RpS13 – Small ribosomal subunit protein uS15, Anopheles gambiae

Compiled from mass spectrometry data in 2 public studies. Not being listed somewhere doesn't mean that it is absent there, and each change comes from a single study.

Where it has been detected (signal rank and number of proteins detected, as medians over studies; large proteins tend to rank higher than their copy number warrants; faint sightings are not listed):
  salivary gland (Anopheles gambiae with Plasmodium berghei)	#53 of 3000 (1 study)
  salivary gland	#58 of 2600 (1 study)
  Ag55 cells (Anopheles gambiae with Autographa californica multiple nucleopolyhedrovirus)	#310 of 1300 (1 study)